Title: Calcium/calmodulin-dependent protein kinase kinase 2 (Camkk2), Mus musculus

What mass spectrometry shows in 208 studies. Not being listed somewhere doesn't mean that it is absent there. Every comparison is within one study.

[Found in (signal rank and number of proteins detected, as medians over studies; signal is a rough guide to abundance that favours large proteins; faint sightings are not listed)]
- urine [rank 550 of 2000 (1 study)]
- frontal cortex [rank 1100 of 5400 (2 studies)]
- prefrontal cortex [rank 1200 of 5600 (4 studies, 750 to 1600)]
- cortex [rank 1300 of 5400 (2 studies, 1100 to 1500)]
- thalamus [rank 1700 of 8800 (1 study)]
- striatum [rank 1400 of 5400 (8 studies, middle half 970 to 1700)]
- cerebral cortex [rank 1400 of 4800 (14 studies, middle half 1200 to 1500)]
- midbrain [rank 1400 of 5100 (1 study)]
- cerebellum [rank 1500 of 5500 (9 studies, middle half 1400 to 1800)]
- cortical neurons (Mus musculus with West Nile virus) [rank 1500 of 4800 (1 study)]
- brain [rank 1600 of 5000 (42 studies, middle half 1200 to 2000)]
- corpus callosum [rank 1600 of 5100 (2 studies, 1500 to 1800)]
- bone marrow inflammatory monocytes [rank 2000 of 6700 (1 study)]
- motor cortex [rank 1200 of 2100 (1 study)]
- nucleus accumbens [rank 1900 of 5400 (1 study)]
- hippocampus [rank 1800 of 4400 (35 studies, middle half 1400 to 2100)]
- hippocampal neurons [rank 2300 of 7300 (2 studies, 1600 to 3100)]
- cortical neurons [rank 2000 of 5500 (7 studies, 920 to 3100)]
- forebrain excitatory neurons [rank 1900 of 4700 (1 study)]
- olfactory bulb [rank 1700 of 3600 (3 studies, 1500 to 2200)]
- dentate gyrus [rank 1800 of 3800 (2 studies, 1800 to 1900)]
- cortico-hippocampal neurons [rank 1800 of 3800 (1 study)]
- ovary [rank 2800 of 7900 (1 study)]
- bone marrow monocytes [rank 2000 of 4100 (1 study)]
- tenocytes [rank 2500 of 6200 (1 study)]
- Purkinje cells [rank 1700 of 2600 (1 study)]
- peritoneal macrophages [rank 2900 of 6800 (1 study)]
- testis [rank 3200 of 7800 (4 studies, 1100 to 4000)]
- hypothalamus [rank 3000 of 6300 (5 studies, 1500 to 4000)]
- primary neurons [rank 3800 of 9200 (1 study)]
- CD8+ T cells [rank 3600 of 7700 (4 studies, 2700 to 4800)]
- N9 microglia [rank 3300 of 6300 (1 study)]
- liver [rank 3800 of 8100 (2 studies, 3500 to 4100)]
- spermatogonia [rank 3300 of 5900 (2 studies, 3200 to 3500)]
- IMG microglial cells [rank 3800 of 7700 (2 studies, 3700 to 4000)]
- spinal cord stem cell cultures [rank 3800 of 7700 (1 study)]
- cultured hippocampal neurons [rank 2900 of 4400 (1 study)]
- RAW264.7 cells [rank 3500 of 6200 (1 study)]
- bone marrow-derived macrophages [rank 3800 of 7100 (4 studies, 2800 to 5300)]
- embryonic fibroblasts [rank 4000 of 7700 (7 studies, 2800 to 6100)]
- Th2 cells [rank 3900 of 7100 (1 study)]
- naive CD4+ T cells [rank 3200 of 4500 (1 study)]
- immortalized bone marrow-derived macrophages [rank 3400 of 5100 (3 studies, 3000 to 4000)]
- hematopoietic progenitor cells [rank 4100 of 6600 (1 study)]
- retina [rank 4300 of 7300 (1 study)]
- Hepa 1-6 cells [rank 4400 of 7800 (1 study)]
- mast cells [rank 4100 of 6600 (1 study)]
- B cells [rank 4400 of 7500 (1 study)]
- cultured microglia [rank 4300 of 7000 (1 study)]
- blood progenitor cells [rank 4700 of 8300 (1 study)]
- astrocytes [rank 4200 of 6800 (2 studies, 3700 to 4800)]
- γδT17 cells [rank 4100 of 6100 (1 study)]
- kidney [rank 4400 of 6800 (3 studies, 3400 to 4500)]
- embryo head [rank 4700 of 7400 (1 study)]
- forebrain [rank 4900 of 7600 (1 study)]
- thoracic aorta [rank 5000 of 7900 (1 study)]
- visceral adipose tissue [rank 5400 of 8700 (1 study)]
- colon [rank 5000 of 7500 (1 study)]
- subcutaneous adipose tissue [rank 5400 of 8700 (1 study)]
- spinal cord macrophages [rank 5300 of 8400 (1 study)]
- glomeruli [rank 5900 of 9700 (1 study)]
- lung [rank 5800 of 9100 (3 studies, 3900 to 5900)]
- dorsal root ganglion [rank 6100 of 8800 (2 studies, 5400 to 6700)]
- spleen [rank 6000 of 8600 (3 studies, 4200 to 6100)]

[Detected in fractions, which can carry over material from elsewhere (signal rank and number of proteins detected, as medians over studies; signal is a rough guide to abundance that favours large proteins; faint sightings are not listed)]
- cerebral cortex, cytosol [rank 1100 of 8200 (1 study)]
- hippocampus, synaptosomes [rank 910 of 5000 (1 study)]
- brain, synaptoneurosomes [rank 980 of 4300 (1 study)]
- cerebral cortex, synaptoneurosomes [rank 1500 of 8600 (1 study)]
- cortical neuron neurites, neurites [rank 1200 of 4500 (1 study)]
- hippocampus, cytosol [rank 1600 of 7800 (1 study)]
- cerebral cortex, synaptosomes [rank 2000 of 8100 (1 study)]
- bone marrow, cytoplasm [rank 2100 of 7300 (1 study)]

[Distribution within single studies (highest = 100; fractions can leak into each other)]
- brain 100, kidney 27, liver 24
- brain 100, liver 25, kidney 22
- brain 100, spleen 34, bone marrow 30, stomach 16, down to gonadal adipose tissue 12
- dorsal spinal cord 100, sciatic nerve 9, dorsal root ganglion 9
- frontal cortex 100, cerebellum 67, hippocampus 57, olfactory bulb 54, down to tectum 38

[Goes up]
- brain of C57BL/6J mice; 4 weeks vs 1 week of age: 1.6x (n=9)
- cytotoxic CD8+ T cells (CTL) generated in culture from P14 TCR-transgenic mouse lymphocytes; TCR restimulation (4 h) vs unstimulated: quantified only in TCR 4 h (n=3)
- cultured mouse keratinocytes co-cultured with dermal fibroblasts; Foxn1 overexpression vs GFP control, both in normoxia: 3.4x
- cultured mouse keratinocytes co-cultured with dermal fibroblasts; Foxn1 overexpression vs GFP control, both in hypoxia: 12x
- quiescent primary lung fibroblasts from mice, grown to confluence in culture; 32 °C vs 37 °C, both in 350 mOsm/l medium: 1.3x (n=2)
- neocortex lysate of CD-1 mice; E15.5 vs E14: quantified only in E15.5 (n=3)
- 24 h urine collections from adult LRP2(fl/fl);apoE-Cre mice; proximal tubule megalin deletion vs Cre-negative control, before cardiac arrest and CPR: 7.4x (n=2)

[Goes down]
- primary B cells from mouse lymph nodes; activated vs naive: 2.1x (n=3)
- B cells purified from lymph nodes of adult C57BL/6 mice; anti-CD40 (40 h) vs naive: 2x (n=3)
- B cells purified from lymph nodes of adult C57BL/6 mice; anti-IgM (40 h) vs naive: 2.8x (n=3)
- B cells purified from lymph nodes of adult C57BL/6 mice; anti-IgM + anti-CD40 (40 h) vs naive: 2.1x (n=3)
- brain of mice; aged vs postnatal day 25: 2.6x (n=3)
- corpus callosum of mice; lysolecithin lesion at 7 dpi vs no injection: 1.9x (n=4)
- corpus callosum of mice; lysolecithin lesion at 14 dpi vs no injection: 1.6x (n=5)
- primary hepatocytes isolated from mouse liver, cultured; Lrrc58 siRNA A vs scramble siRNA: 1.6x (n=5)
- primary hepatocytes isolated from mouse liver, cultured; Lrrc58 siRNA B vs scramble siRNA: 1.3x (n=5)
- immortalized bone-marrow-derived macrophages from mice; Pam3CSK4 (100 ng/mL, 6 h) vs untreated: 3.3x (n=3)
- quiescent primary lung fibroblasts from mice, grown to confluence in culture; 450 mOsm/l medium vs 350 mOsm/l control, both at 37 °C: 1.5x (n=2)
- allograft tumors of mouse melanoma cells grown in C57BL/6 mice; Ndufs4 knockout vs non-targeting control: 1.4x (n=4)
- YFP-high sorted Purkinje neurons of mice; Mfn2 knockout vs control, at 8 weeks: 2.1x (n=3)

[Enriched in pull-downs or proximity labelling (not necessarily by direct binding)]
- streptavidin pull-downs from cortex of adult mice; Camk2a-TurboID neuron pull-down vs no-TurboID control pull-down: 3.9x (n=3)

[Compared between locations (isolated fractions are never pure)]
- Mus musculus; brain capillary fraction vs whole brain lysate: quantified only in whole brain (n=4)
- Mus musculus; isolated brain endothelial cells vs full brain tissue: 86x lower (n=4)
- Mus musculus; cerebellum vs frontal cortex: 1.5x lower (n=8)
- Mus musculus; dorsal spinal cord vs dorsal root ganglia: 11x higher (n=6)
- Mus musculus; hippocampus vs cerebral cortex: 1.7x lower (n=16)
- Mus musculus; kidney vs brain: 3.8x lower (n=2)
- Mus musculus; kidney vs brain: 4.6x lower (n=2)
- Mus musculus; liver vs brain: 4.1x lower (n=2)

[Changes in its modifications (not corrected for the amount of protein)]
- S129 phosphorylation (Q8C078): mouse Ba/F3 pro-B cells expressing JAK2; ruxolitinib and EPO vs EPO alone, wild-type JAK2: 1.6x higher (n=4)
- S495 phosphorylation (Q8C078): mouse 3T3-L1 adipocytes differentiated in culture; dexamethasone vs untreated, both insulin-stimulated: 2x higher (n=4)
- S495 phosphorylation (Q8C078): mouse 3T3-L1 adipocytes differentiated in culture; TNF vs untreated, both insulin-stimulated: 1.6x higher (n=4)
- S495 phosphorylation (Q8C078): mouse 3T3-L1 adipocytes differentiated in culture; dexamethasone vs untreated, both unstimulated: 2x higher (n=4)
- S495 phosphorylation (Q8C078): mouse 3T3-L1 adipocytes differentiated in culture; TNF vs untreated, both unstimulated: 1.7x higher (n=4)
- S495 phosphorylation (Q8C078): mouse NIH3T3 cell clones stably expressing human Erk1; day 3 vs day 1 after plating, Erk1 R84H: 1.6x higher (n=3)
- S511 phosphorylation (Q8C078): mouse 3T3-L1 adipocytes differentiated in culture; dexamethasone vs untreated, both insulin-stimulated: 1.8x higher (n=4)
- S511 phosphorylation (Q8C078): mouse 3T3-L1 adipocytes differentiated in culture; dexamethasone vs untreated, both unstimulated: 2.2x higher (n=4)
- S91 phosphorylation (Q8C078): quiescent primary lung fibroblasts from mice, grown to confluence in culture; 32 °C vs 37 °C, both in 350 mOsm/l medium: 1.5x higher (n=2)
- S99 phosphorylation (Q8C078): 3T3-L1 adipocytes differentiated in culture from fibroblasts; insulin stimulation vs no insulin, both untreated: 1.8x lower (n=4)
- S99 phosphorylation (Q8C078): mouse 3T3-L1 adipocytes differentiated in culture; insulin (100 nM, 10 min) vs no insulin, in control cells: 3x lower (n=6)
- S99 phosphorylation (Q8C078): mouse 3T3-L1 adipocytes differentiated in culture; dexamethasone vs untreated, both insulin-stimulated: 2.9x higher (n=4)
- S99 phosphorylation (Q8C078): mouse 3T3-L1 adipocytes differentiated in culture; TNF vs untreated, both insulin-stimulated: 2.3x higher (n=4)